## rpsI (Small ribosomal subunit protein uS9), Pseudomonas putida [Q88N96]

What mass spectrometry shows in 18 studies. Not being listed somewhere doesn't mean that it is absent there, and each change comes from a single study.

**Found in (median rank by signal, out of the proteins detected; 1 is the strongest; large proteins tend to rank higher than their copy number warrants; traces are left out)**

- cultured cells | rank 84 of 2000 (17 studies, middle half 53 to 130)

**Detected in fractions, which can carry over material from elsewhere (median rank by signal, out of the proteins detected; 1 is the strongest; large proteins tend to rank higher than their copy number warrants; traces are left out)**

- cultured cells, membranes | rank 180 of 2400 (1 study)

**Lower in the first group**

- Pseudomonas putida KT2440 isoprenol-producing CRISPRi strains; CRISPRi of PP_0812, PP_0815 vs control strain: 1.9-fold (n=3)
- Pseudomonas putida KT2440 isoprenol-producing CRISPRi strains; CRISPRi of PP_0813, PP_0814, PP_1769 vs control strain: 2.1-fold (n=3)
- Pseudomonas putida KT2440 isoprenol-producing CRISPRi strains; CRISPRi of PP_0813, PP_0814 vs control strain: 1.5-fold (n=3)
- Pseudomonas putida KT2440 isoprenol-producing CRISPRi strains; CRISPRi of PP_0813, PP_0815, PP_1317 vs control strain: 1.6-fold (n=3)
- Pseudomonas putida KT2440 CRISPRi strains engineered for isoprenol production; CRISPRi PP_0368+PP_0751+PP_0812+PP_0815 vs control strain: 1.6-fold (n=3)
- Pseudomonas putida KT2440 CRISPRi strains engineered for isoprenol production; CRISPRi PP_0368+PP_0812+PP_0813+PP_0815 vs control strain: 1.6-fold (n=3)
- Pseudomonas putida KT2440 CRISPRi strains engineered for isoprenol production; CRISPRi PP_0368+PP_0812+PP_0815+PP_2136 vs control strain: 1.5-fold (n=3)
- Pseudomonas putida KT2440 CRISPRi strains engineered for isoprenol production; CRISPRi PP_0812+PP_0813+PP_4189 vs control strain: 1.5-fold (n=3); this study has 4 more such comparisons